**PAP1, Poly(A) polymerase in Saccharomyces cerevisiae**

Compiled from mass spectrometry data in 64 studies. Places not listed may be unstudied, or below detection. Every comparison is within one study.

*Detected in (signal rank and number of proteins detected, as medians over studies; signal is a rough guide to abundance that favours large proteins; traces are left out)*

meiotic cells  no. 1000 of 2600 (1 study)
cultured cells  no. 1500 of 3500 (59 studies, middle half 1300 to 1800)

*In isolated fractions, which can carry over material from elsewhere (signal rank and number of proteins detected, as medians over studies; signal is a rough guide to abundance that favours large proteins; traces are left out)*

cultured cells, soluble fraction  no. 780 of 2700 (1 study)

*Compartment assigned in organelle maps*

nucleus  yeast cells

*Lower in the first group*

Saccharomyces cerevisiae chemostat cultures at dilution rate 0.2 per hour; nitrogen limitation (C/N 30) vs carbon limitation: 1.5x (n=2)
Saccharomyces cerevisiae chemostat cultures at dilution rate 0.2 per hour; nitrogen limitation (C/N 50) vs carbon limitation: 1.7x (n=2)
Saccharomyces cerevisiae chemostat cultures at dilution rate 0.2 per hour; nitrogen limitation (C/N 115) vs carbon limitation: 1.9x (n=2)

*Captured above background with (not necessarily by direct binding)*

anti-GFP pull-downs from Saccharomyces cerevisiae cells grown in galactose medium; Hsp78-GFP pull-down vs control pull-down: quantified only in WT Hsp78-GFP (n=4)

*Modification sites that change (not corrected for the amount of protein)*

S452 phosphorylation (P29468): Saccharomyces cerevisiae BY4741 cells; starvation vs exponential growth: 2.9x higher (n=2)
S550 phosphorylation (P29468): Saccharomyces cerevisiae wild-type cells grown in synthetic dextrose complete medium; nitrogen starvation vs exponential growth, wild type: 1.8x lower (n=6)